## stx12l (Syntaxin 12,-like), Danio rerio

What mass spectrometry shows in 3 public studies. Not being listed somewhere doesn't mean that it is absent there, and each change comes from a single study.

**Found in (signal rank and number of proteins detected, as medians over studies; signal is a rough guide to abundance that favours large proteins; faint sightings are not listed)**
* embryo  rank 3400 of 7700 (1 study)
* larva  rank 3900 of 6000 (1 study)

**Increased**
* whole eyes of adult zebrafish | bbs1 knockout vs wild type | 2.7× (n=4)